**Fumarate hydratase (FH) in Chlorocebus sabaeus**

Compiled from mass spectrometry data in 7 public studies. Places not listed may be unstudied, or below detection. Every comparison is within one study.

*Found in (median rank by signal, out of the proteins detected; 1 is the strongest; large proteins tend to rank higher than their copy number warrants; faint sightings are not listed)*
- Vero E6 cells | #340 of 5100 (2 studies, 130 to 540)
- Vero E6 cells (Chlorocebus sabaeus with Severe acute respiratory syndrome coronavirus 2) | #310 of 2900 (6 studies, 120 to 490)
- COS-7 cells | #1100 of 7900 (1 study)